rplD 50S ribosomal protein L4, Rhizobium favelukesii

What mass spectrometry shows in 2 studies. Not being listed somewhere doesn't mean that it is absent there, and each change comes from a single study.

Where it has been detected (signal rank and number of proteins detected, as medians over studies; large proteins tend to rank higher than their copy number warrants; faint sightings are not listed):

  cultured cells [no. 27 of 3300 (1 study)]

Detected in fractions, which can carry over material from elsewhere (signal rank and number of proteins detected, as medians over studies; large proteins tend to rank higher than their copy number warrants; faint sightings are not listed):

  cultured cells, membranes [no. 10 of 2800 (1 study)]
  cultured cells, cytosol [no. 240 of 1800 (1 study)]
  cultured cells, culture medium [no. 220 of 1000 (1 study)]